## LOC123110141, Thaumatin-like protein, Triticum aestivum

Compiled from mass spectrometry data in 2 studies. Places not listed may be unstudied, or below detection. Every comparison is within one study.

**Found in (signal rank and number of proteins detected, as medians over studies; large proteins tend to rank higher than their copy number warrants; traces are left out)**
- leaf | rank 910 of 4100 (1 study)
- root | rank 1500 of 6100 (1 study)

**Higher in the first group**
- drought (20% PEG-6000, 8 days) vs control — leaves of hydroponically grown wheat seedlings (cultivar Leningradskaya 6) — 1.4× (n=3)